Mus musculus Tk2 (Thymidine kinase 2, mitochondrial) [Q9R088]

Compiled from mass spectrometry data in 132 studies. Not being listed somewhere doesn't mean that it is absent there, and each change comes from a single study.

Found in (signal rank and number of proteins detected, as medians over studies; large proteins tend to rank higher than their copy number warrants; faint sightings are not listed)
- morula  no. 1500 of 4300 (2 studies, 680 to 2300)
- splenic red pulp macrophages  no. 1900 of 6400 (1 study)
- midbrain  no. 1800 of 5100 (1 study)
- late 2-cell embryo  no. 2100 of 5200 (2 studies, 1800 to 2300)
- MII oocytes  no. 2100 of 5200 (2 studies, 1700 to 2400)
- astrocytes  no. 2500 of 6800 (2 studies, 1800 to 3100)
- late 1-cell embryo  no. 2200 of 5200 (2 studies, 1800 to 2600)
- quadriceps muscle  no. 1700 of 3100 (1 study)
- oocytes and preimplantation embryos  no. 1600 of 2600 (1 study)
- cardiomyocytes  no. 2600 of 5800 (2 studies, 1900 to 3200)
- sperm  no. 2400 of 4600 (2 studies, 2300 to 2400)
- nucleus accumbens  no. 2600 of 5400 (1 study)
- microglia  no. 2900 of 6100 (8 studies, middle half 2200 to 3400)
- nucleus pulposus  no. 2500 of 4300 (1 study)
- hypothalamus  no. 3100 of 6700 (4 studies, 2900 to 3300)
- cerebellum  no. 3100 of 6300 (2 studies, 3000 to 3200)
- brown adipose tissue  no. 3100 of 6000 (5 studies, 2600 to 5100)
- spinal cord  no. 3000 of 5400 (2 studies, 2000 to 3900)
- brain endothelial cells  no. 3600 of 7200 (1 study)
- primary neurons  no. 4000 of 9200 (1 study)
- striatum  no. 3500 of 6700 (4 studies, 1900 to 5200)
- podocytes  no. 3700 of 7400 (1 study)
- neural progenitor cells  no. 3400 of 6300 (1 study)
- hippocampal neurons  no. 3700 of 7300 (2 studies, 3300 to 4200)
- kidney glomerulus  no. 4200 of 8800 (1 study)
- adipose tissue  no. 3600 of 6500 (1 study)
- pancreatic islets  no. 3800 of 7200 (2 studies, 2800 to 4800)
- marginal zone B cells  no. 3200 of 4900 (1 study)
- brain  no. 3800 of 6900 (15 studies, middle half 3200 to 4500)
- splenic marginal zone B cells  no. 3200 of 4900 (1 study)
- subcutaneous white adipose tissue  no. 3600 of 6100 (1 study)
- glomeruli  no. 4600 of 9700 (1 study)
- kidney  no. 3700 of 6300 (6 studies, 3000 to 5200)
- thalamus  no. 4400 of 8800 (1 study)
- liver  no. 3700 of 6100 (16 studies, middle half 3300 to 4100)
- cortical neurons  no. 3800 of 6500 (4 studies, 2900 to 4700)
- gonadal adipose tissue  no. 3800 of 6400 (1 study)
- prefrontal cortex  no. 3800 of 6200 (1 study)
- mIMCD3 cells  no. 3600 of 5400 (1 study)
- B cells  no. 3800 of 6000 (1 study)
- hippocampus  no. 3800 of 5900 (12 studies, middle half 2500 to 4000)
- cerebral cortex  no. 4100 of 7000 (5 studies, 3600 to 4600)
- spleen  no. 4600 of 8300 (3 studies, 3700 to 5700)
- kidney tubules  no. 4200 of 6600 (1 study)
- heart  no. 4000 of 6000 (1 study)
- peritoneal macrophages  no. 4300 of 6800 (1 study)
- hepatocytes  no. 4400 of 7100 (2 studies, 4000 to 4900)
- retina  no. 4500 of 6900 (2 studies, 3700 to 5200)
- spinal cord macrophages  no. 5000 of 8400 (1 study)
- ovary  no. 4500 of 6900 (2 studies, 3900 to 5200)
- testis  no. 5200 of 8600 (3 studies, 4700 to 7000)
- CD8+ T cells  no. 5000 of 7700 (1 study)
- lung fibroblasts  no. 4800 of 7100 (1 study)
- embryonic fibroblasts  no. 5400 of 9000 (1 study)
- IMG microglial cells  no. 5300 of 8100 (1 study)
- dorsal root ganglion  no. 5500 of 8800 (2 studies, 5000 to 6000)
- subcutaneous adipose tissue  no. 5700 of 8700 (1 study)
- hepatoma cells  no. 5800 of 8600 (1 study)
- visceral adipose tissue  no. 5900 of 8700 (1 study)
- lung  no. 5900 of 8500 (2 studies, 5400 to 6300)

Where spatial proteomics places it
- mitochondrion  liver

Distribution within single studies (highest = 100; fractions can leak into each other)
- microglia 100, cultured microglia 26, BV-2 cells 6
- brain 100, subcutaneous white adipose tissue 48, spleen 47, gonadal adipose tissue 39, down to large intestine 22
- fractions of 4T1 cells: blebbisomes 100, motile vesicles 26, 2800 g pellet 26, large extracellular vesicles 14

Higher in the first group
- decellularized extracellular matrix of heart tissue from mice | aged (24 months) vs young (2 months) | 1.8-fold (n=3)
- kidney of C57BL/6J mice | 4 weeks vs 1 week of age | 2-fold (n=10)
- right ventricle of mice | Pkp2 conditional knockout vs control | 1.9-fold (n=5)
- sorted male germ cells from mouse testis | zygotene vs leptotene spermatocytes | 1.9-fold (n=3)
- sorted male germ cells from mouse testis | early pachytene vs zygotene spermatocytes | 1.7-fold (n=3)
- spleen of C57BL/6J mice | 4 weeks vs 1 week of age | 2.7-fold (n=10)

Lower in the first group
- primary B cells from mouse lymph nodes, activated in culture | LPS + IL-4 stimulation vs naive | 5.9-fold (n=3)
- primary B cells from mouse lymph nodes | activated vs naive | 3.3-fold (n=3)
- CD19+ B cells sorted from lymph nodes of adult C57BL/6 mice | LPS and IL-4 (24 h) vs naive | 2.6-fold (n=3)
- splenic CD23+ B cells from mice, purified and stimulated in vitro | TLR9 ligand added vs none, in wild-type B cells stimulated with anti-IgM and anti-CD40 | 1.7-fold (n=4)
- splenic CD23+ B cells from mice, purified and stimulated in vitro | TLR9 ligand added vs none, in Rock1 knockout B cells stimulated with anti-IgM and anti-CD40 | 1.3-fold (n=4)
- B cells purified from lymph nodes of adult C57BL/6 mice | anti-CD40 (40 h) vs naive | 1.7-fold (n=3)
- B cells purified from lymph nodes of adult C57BL/6 mice | anti-CD40 + IL-4 (40 h) vs naive | 8-fold (n=3)
- B cells purified from lymph nodes of adult C57BL/6 mice | anti-IgM (40 h) vs naive | 13-fold (n=3)
- B cells purified from lymph nodes of adult C57BL/6 mice | anti-IgM + anti-CD40 (40 h) vs naive | quantified only in naive (n=3); this study has 2 more such comparisons
- CD8+ T cells from wild-type mice | CD3/CD28 stimulation for 48 h vs not stimulated, Foxk1 knockout | quantified only in KO unstimulated (n=4)
- EpCAM+ colonic epithelial cells sorted from distal colon of C57BL/6 mice | wild-type C. rodentium-attached cells (6 dpi) vs uninfected | 2.2-fold (n=3)
- EpCAM+ colonic epithelial cells sorted from distal colon of C57BL/6 mice | CRM12 C. rodentium-attached cells (6 dpi) vs uninfected | 1.9-fold (n=3)
- intestinal epithelial cells isolated from the colon of mice | wild-type Citrobacter rodentium infection vs uninfected | 1.6-fold (n=2)
- kidney of male mice | ischemia-reperfusion injury vs sham, both on methionine-deprived diet | 1.7-fold (n=3)
- oocyte-like cells (mini-oocytes) induced in culture from mouse embryonic stem cells vs fully grown oocytes collected from ovaries of mice | 4F mini-oocytes (day 21) vs in vivo fully grown oocytes | 2.6-fold (n=3)
- oocyte-like cells (mini-oocytes) induced in culture from mouse embryonic stem cells vs fully grown oocytes collected from ovaries of mice | 8F mini-oocytes (day 21) vs in vivo fully grown oocytes | 2-fold (n=3)
- oocytes isolated from mouse ovaries | postnatal day 5 vs day 2 | 4.3-fold (n=6)
- sorted male germ cells from mouse testis | round spermatids vs late diplotene spermatocytes | 2.1-fold (n=3)

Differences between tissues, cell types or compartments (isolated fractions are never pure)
- Mus musculus | liver vs brain | 2.1-fold lower (n=2)